MAGT1 – Magnesium transporter 1 in Chlorocebus sabaeus

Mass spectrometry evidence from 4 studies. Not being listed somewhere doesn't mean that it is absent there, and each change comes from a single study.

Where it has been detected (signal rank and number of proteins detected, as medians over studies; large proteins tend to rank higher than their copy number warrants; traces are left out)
- COS-7 cells — no. 1400 of 7900 (1 study)
- Vero E6 cells (Chlorocebus sabaeus with Severe acute respiratory syndrome coronavirus 2) — no. 2200 of 5300 (2 studies, 2100 to 2300)
- Vero E6 cells — no. 2500 of 5100 (2 studies, 2500 to 2600)